Escherichia coli iscU – Iron-sulfur cluster assembly scaffold protein IscU

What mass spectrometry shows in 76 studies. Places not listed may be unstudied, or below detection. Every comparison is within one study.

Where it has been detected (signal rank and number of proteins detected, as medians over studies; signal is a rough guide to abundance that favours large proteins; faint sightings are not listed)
* cultured cells (Escherichia coli with Escherichia virus T7); #280 of 2700 (1 study)
* cultured cells (Escherichia coli with Escherichia phage hildybeyeler); #340 of 2400 (1 study)
* cultured cells; #380 of 1700 (63 studies, middle half 230 to 610)
* biofilm; #440 of 2100 (2 studies, 320 to 560)
* cultured cells (Escherichia coli with Eggerthella lenta); #400 of 1300 (1 study)
* cultured cells (Escherichia coli with Piromyces finnis); #560 of 1600 (1 study)
* adhered cells; #540 of 1000 (1 study)
* SNU-C5 cells (Homo sapiens with Escherichia coli); #4600 of 9100 (1 study)

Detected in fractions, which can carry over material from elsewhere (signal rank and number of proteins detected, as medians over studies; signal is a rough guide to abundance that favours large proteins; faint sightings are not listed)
* cultured cells, insoluble fraction; #260 of 1600 (2 studies, 250 to 280)
* cultured cells, soluble high molecular weight fraction; #340 of 1800 (1 study)
* cultured cells, soluble fraction; #540 of 2100 (1 study)

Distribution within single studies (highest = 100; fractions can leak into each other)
* fractions of cultured cells: Tris-soluble fraction 100

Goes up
* aerobic vs anaerobic growth, wild type, in uropathogenic Escherichia coli CFT073 cells grown in MOPS glucose minimal medium: 3.3x (n=3)
* aerobic vs anaerobic growth, wild type, in Escherichia coli K-12 MG1655 cells grown in MOPS glucose minimal medium: 2.9x (n=3)
* 45 min outgrowth vs stationary phase (0 min), in Escherichia coli K-12 cells growing in LB: 2.8x (n=2)
* 90 min outgrowth vs stationary phase (0 min), in Escherichia coli K-12 cells growing in LB: 4.9x (n=2)
* 5x rnpA49 amplification vs rnpA49 parent, both at 40 C, in Escherichia coli K-12 MG1655 cultures: 1.3x (n=2)
* evolved K4Me2 vs K4e parental strain, during mevalonate production, in engineered formatotrophic Escherichia coli K4 strains carrying the mevalonate pathway plasmid: 1.9x (n=4)
* EPEC-0 infection (2 h) vs uninfected, in human SNU-C5 colorectal cancer cells: 9x (n=2)
* EPEC-1 infection (2 h) vs uninfected, in human SNU-C5 colorectal cancer cells: 42x (n=2)
* EPEC-2 infection (2 h) vs uninfected, in human SNU-C5 colorectal cancer cells: 35x (n=2)
* EPEC-1 TirAA infection (2 h) vs uninfected, in human SNU-C5 colorectal cancer cells: 54x (n=2)

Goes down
* periplasmic hGH production (DsbA signal peptide) vs empty vector, in Escherichia coli W3110 Δrha cells carrying a rhamnose-inducible expression vector, grown in LB: 1.6x (n=3)
* human serum vs RPMI medium, 2 h, in Escherichia coli clinical strain MS14387 cells: 1.8x (n=6)
* fur deletion vs wild type, anaerobic growth, in uropathogenic Escherichia coli CFT073 cells grown in MOPS glucose minimal medium: 2.5x (n=3)
* fur deletion vs wild type, anaerobic growth, in Escherichia coli K-12 MG1655 cells grown in MOPS glucose minimal medium: 2.1x (n=3)
* fur deletion vs wild type, aerobic growth, in Escherichia coli K-12 MG1655 cells grown in MOPS glucose minimal medium: 3.4x (n=3)
* carbon starvation (4 h in M9 salts without carbon) vs exponential growth in LB, in Escherichia coli K-12 cultures grown in LB: 2.3x (n=2)
* early stationary phase vs exponential phase, in Escherichia coli K-12 DH5α cells grown in M9LB medium: 3.6x (n=3)
* early stationary phase vs exponential phase, in OOPS interphase (protein-RNA adducts) from UV-cross-linked Escherichia coli K-12 DH5α cells grown in M9LB medium: 1.9x (n=3)
* hfq deletion vs wild type, in Escherichia coli K-12 MG1655 cells grown in Gutnick minimal medium and nitrogen-starved for 24 h: 1.5x (n=3)
* argR deletion vs wild type, both in glucose, in Escherichia coli BW25113 cells grown in M9 minimal medium: 1.7x (n=3)
* argR deletion vs wild type, both in glucose plus L-arginine, in Escherichia coli BW25113 cells grown in M9 minimal medium: 1.7x (n=3)
* stationary phase (22 h) vs exponential phase (3 h), in Escherichia coli BLR(DE3) cells grown in Luria Bertani broth: 2.5x (n=5)

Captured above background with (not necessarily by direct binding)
* probe A-PM-P2 10 µM vs DMSO, in probe-labelled Escherichia coli K-12 cells, avidin pull-down: 2x (n=4)
* probe A-PM-P2 50 µM vs DMSO, in probe-labelled Escherichia coli K-12 cells, avidin pull-down: 4.6x (n=4)
* DXPS-ABP 1 adduct pull-down vs biotin control, in pull-downs from Escherichia coli MG1655 lysate with immobilized DXPS-ABP 1 adducts: 5.6x (n=3, technical repeats)

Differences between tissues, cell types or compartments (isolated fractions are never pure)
* Tris/Triton X-100-soluble fraction vs Tris-soluble fraction, in Escherichia coli K-12 MG1655 cells grown in LB to early stationary phase: quantified only in Tris-soluble (n=3)